== Glycine max MCCA (Methylcrotonoyl-CoA carboxylase subunit alpha, mitochondrial) ==

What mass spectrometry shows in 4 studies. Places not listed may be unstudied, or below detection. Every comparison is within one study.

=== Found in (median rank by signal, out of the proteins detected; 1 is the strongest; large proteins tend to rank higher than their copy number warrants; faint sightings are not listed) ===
- tofu [no. 920 of 1300 (1 study)]
- alternative protein food [no. 1800 of 4300 (1 study)]
- seed [no. 1800 of 3500 (1 study)]
- leaf [no. 3000 of 7200 (1 study)]